NCU02453 RPEL repeat protein, Neurospora crassa [V5IMH6]

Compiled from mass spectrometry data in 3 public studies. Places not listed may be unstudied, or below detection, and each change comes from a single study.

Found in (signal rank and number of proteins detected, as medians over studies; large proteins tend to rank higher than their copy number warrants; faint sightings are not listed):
cultured cells — #1100 of 3200 (2 studies, 1000 to 1100)
mycelium — #1800 of 3600 (1 study)
conidia — #2200 of 3600 (1 study)